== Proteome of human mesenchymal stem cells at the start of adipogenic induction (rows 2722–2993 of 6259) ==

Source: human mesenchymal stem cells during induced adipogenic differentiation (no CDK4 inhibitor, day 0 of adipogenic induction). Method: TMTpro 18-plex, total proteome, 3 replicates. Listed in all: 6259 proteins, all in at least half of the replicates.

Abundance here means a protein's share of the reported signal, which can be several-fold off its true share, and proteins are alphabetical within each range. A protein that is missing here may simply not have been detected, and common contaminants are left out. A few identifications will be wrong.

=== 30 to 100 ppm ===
ACAD8 [Q9UKU7]; ACBD5 [Q5T8D3]; ACOX1 [Q15067]; ACP2 [P11117]; ACSS2 [Q9NR19]; ACSS3 [Q9H6R3]; ADO [Q96SZ5]; AFG2A [Q8NB90]; AGTPBP1 [Q9UPW5]; AKAP1 [Q92667]; ALDH4A1 [P30038]; ALMS1 [Q8TCU4]; AMPD3 [Q01432]; ANK2 [Q01484]; ANKRD35 [Q8N283]; APLP2 [Q06481]; ARHGEF18 [Q6ZSZ5].
ARL1 [P40616]; ARL8B [Q9NVJ2]; ARPIN [Q7Z6K5]; ATP13A3 [Q9H7F0]; AZI2 [Q9H6S1]; BACH1 [O14867]; BBS1 [Q8NFJ9]; BCL9L [Q86UU0]; BYSL [Q13895]; C6orf47 [O95873]; CAMK2D [Q13557]; CAPN5 [O15484]; CASK [O14936]; CASKIN2 [Q8WXE0]; CD63 [P08962]; CDC34 [P49427]; CDH11 [P55287].
CDK12 [Q9NYV4]; CDK4 [P11802]; CDR2 [Q01850]; CHMP2B [Q9UQN3]; CHMP4A [Q9BY43]; CHPF2 [Q9P2E5]; CHSY1 [Q86X52]; CIAPIN1 [Q6FI81]; CLPB [Q9H078]; CNOT11 [Q9UKZ1]; COL4A2 [P08572]; COPS8 [Q99627]; COX5A [P20674]; CSNK1A1 [P48729]; CSTF2 [P33240]; CTDP1 [Q9Y5B0]; CTH [P32929].
CTNNB1 [P35222]; CTSA [P10619]; CTSC [P53634]; CYB5R1 [Q9UHQ9]; DAP [P51397]; DCTD [P32321]; DDRGK1 [Q96HY6]; DHX8 [Q14562]; DICER1 [Q9UPY3]; DIP2B [Q9P265]; DLC1 [Q96QB1]; DOCK4 [Q8N1I0]; DOCK5 [Q9H7D0]; DRG2 [P55039]; EBAG9 [O00559]; EEF2K [O00418]; EFEMP2 [O95967].
EHHADH [Q08426]; EIF3K [Q9UBQ5]; EIF3M [Q7L2H7]; EIF4ENIF1 [Q9NRA8]; ELAC1 [Q9H777]; ENOPH1 [Q9UHY7]; EPG5 [Q9HCE0]; EPS8L2 [Q9H6S3]; ERGIC1 [Q969X5]; ESD [P10768]; FAM136A [Q96C01]; FAM91A1 [Q658Y4]; FBXL18 [Q96ME1]; FDX1 [P10109]; FEN1 [P39748]; FILIP1L [Q4L180]; FKBP14 [Q9NWM8].
FLYWCH2 [Q96CP2]; FMNL3 [Q8IVF7]; FNIP1 [Q8TF40]; FRMD4A [Q9P2Q2]; GABARAP [O95166]; GALE [Q14376]; GCLC [P48506]; GNAQ [P50148]; GNE [Q9Y223]; GNL3L [Q9NVN8]; GOSR2 [O14653]; GPNMB [Q14956]; H1-4 [P10412]; H2AC21 [Q8IUE6]; HECTD3 [Q5T447]; HERC1 [Q15751]; HGS [O14964].
HSBP1 [O75506]; HSPA14 [Q0VDF9]; IFT81 [Q8WYA0]; INTS13 [Q9NVM9]; INTS14 [Q96SY0]; INTS3 [Q68E01]; IRF2BP2 [Q7Z5L9]; IRGQ [Q8WZA9]; ITGBL1 [O95965]; KATNIP [O60303]; KIAA1217 [Q5T5P2]; KIF16B [Q96L93]; KIF1B [O60333]; L3HYPDH [Q96EM0]; LAMTOR1 [Q6IAA8]; LAMTOR5 [O43504]; LARP7 [Q4G0J3].
LBR [Q14739]; LGALS3 [P17931]; LGALS3BP [Q08380]; LRCH4 [O75427]; LRRC57 [Q8N9N7]; LSG1 [Q9H089]; LSM8 [O95777]; LUC7L2 [Q9Y383]; MAP2K2 [P36507]; MAPRE3 [Q9UPY8]; MCL1 [Q07820]; MCM2 [P49736]; MCRIP1 [C9JLW8]; MECR [Q9BV79]; MED4 [Q9NPJ6]; METTL1 [Q9UBP6]; METTL14 [Q9HCE5].
MGAT5 [Q09328]; MROH1 [Q8NDA8]; MRPL1 [Q9BYD6]; MRPL22 [Q9NWU5]; MRPL47 [Q9HD33]; MRPS18A [Q9NVS2]; MRPS31 [Q92665]; MRPS5 [P82675]; MYL6B [P14649]; MYO7B [Q6PIF6]; NAGA [P17050]; NCBP3 [Q53F19]; NCK1 [P16333]; NCOA4 [Q13772]; NCOA7 [Q8NI08]; NDC80 [O14777]; NDUFB7 [P17568].
NECTIN3 [Q9NQS3]; NENF [Q9UMX5]; NF1 [P21359]; NFRKB [Q6P4R8]; NLE1 [Q9NVX2]; NPM3 [O75607]; NPR2 [P20594]; NTMT1 [Q9BV86]; NUP107 [P57740]; NUTF2 [P61970]; PAAT [Q9H8K7]; PAK1 [Q13153]; PALMD [Q9NP74]; PAMR1 [Q6UXH9]; PARG [Q86W56]; PDCD2 [Q16342]; PDZD8 [Q8NEN9].
PEDS1 [A5PLL7]; PLEKHG1 [Q9ULL1]; PLEKHO2 [Q8TD55]; PMS1 [P54277]; POGLUT2 [Q6UW63]; POGZ [Q7Z3K3]; POLD1 [P28340]; POP1 [Q99575]; PPFIA1 [Q13136]; PPP1R2 [P41236]; PPP2R3A [Q06190]; PPP6R1 [Q9UPN7]; PPP6R2 [O75170]; PREX1 [Q8TCU6]; PRPF38B [Q5VTL8]; PRR12 [Q9ULL5]; PSMB6 [P28072].
PTGES2 [Q9H7Z7]; PTPN21 [Q16825]; PTTG1IP [P53801]; RAB23 [Q9ULC3]; RAB3B [P20337]; RAB6C [Q9H0N0]; RABGGTB [P53611]; RABL3 [Q5HYI8]; RAP2B [P61225]; RAPGEF1 [Q13905]; RBCK1 [Q9BYM8]; RBM15 [Q96T37]; RBM42 [Q9BTD8]; RBMS1 [P29558]; RC3H1 [Q5TC82]; RDH14 [Q9HBH5]; RETSAT [Q6NUM9].
RFTN1 [Q14699]; RIOK3 [O14730]; RNASEH1 [O60930]; RNF20 [Q5VTR2]; RNF25 [Q96BH1]; RPF1 [Q9H9Y2]; RPRD2 [Q5VT52]; RRM2B [Q7LG56]; RSBN1L [Q6PCB5]; RTN4 [Q9NQC3]; RWDD1 [Q9H446]; SBF2 [Q86WG5]; SCCPDH [Q8NBX0]; SFSWAP [Q12872]; SLC12A2 [P55011]; SLC16A3 [O15427]; SLC35B3 [Q9H1N7].
SMARCA2 [P51531]; SMC5 [Q8IY18]; SNAPC4 [Q5SXM2]; SNRPC [P09234]; SNRPD3 [P62318]; SNX27 [Q96L92]; SPECC1 [Q5M775]; SRBD1 [Q8N5C6]; SREBF1 [P36956]; SRFBP1 [Q8NEF9]; SRPK2 [P78362]; SRRM1 [Q8IYB3]; SS18 [Q15532]; STK39 [Q9UEW8]; STRN4 [Q9NRL3]; STXBP2 [Q15833]; STXBP3 [O00186].
STXBP5 [Q5T5C0]; SYNE2 [Q8WXH0]; TADA3 [O75528]; TAF6 [P49848]; TATDN1 [Q6P1N9]; TBK1 [Q9UHD2]; TBRG4 [Q969Z0]; TFIP11 [Q9UBB9]; TGFBRAP1 [Q8WUH2]; TGS1 [Q96RS0]; THOC5 [Q13769]; TIMM50 [Q3ZCQ8]; TMA16 [Q96EY4]; TMEM165 [Q9HC07]; TMEM181 [Q9P2C4]; TMEM35A [Q53FP2]; TNPO2 [O14787].
TOP3B [O95985]; UBE2Q1 [Q7Z7E8]; UBE3C [Q15386]; UFSP2 [Q9NUQ7]; URB2 [Q14146]; USP25 [Q9UHP3]; UTP11 [Q9Y3A2]; UTP18 [Q9Y5J1]; VAMP7 [P51809]; VAV2 [P52735]; VEPH1 [Q14D04]; VPS36 [Q86VN1]; WDR18 [Q9BV38]; YTHDC1 [Q96MU7]; ZFC3H1 [O60293]; ZMYND8 [Q9ULU4]; ZNHIT3 [Q15649].